Title: Helicobacter pylori Cytosol aminopeptidase (pepA)

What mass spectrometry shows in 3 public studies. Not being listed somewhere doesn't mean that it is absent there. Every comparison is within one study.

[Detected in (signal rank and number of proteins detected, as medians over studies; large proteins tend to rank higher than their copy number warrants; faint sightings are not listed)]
* cultured cells; #40 of 1100 (3 studies, 14 to 50)

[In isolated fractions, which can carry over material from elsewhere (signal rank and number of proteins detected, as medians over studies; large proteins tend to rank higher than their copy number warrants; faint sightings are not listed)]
* cultured cells, shaving supernatant; #59 of 800 (1 study)

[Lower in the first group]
* trypsin shaving vs no trypsin, 10 min, unfixed cells — shaving supernatant of live Helicobacter pylori strain J99 cells — 1.9× (n=4)
* trypsin shaving vs no trypsin, 20 min, unfixed cells — shaving supernatant of live Helicobacter pylori strain J99 cells — 2.5× (n=4)
* trypsin shaving vs no trypsin, 30 min, unfixed cells — shaving supernatant of live Helicobacter pylori strain J99 cells — 2.7× (n=4)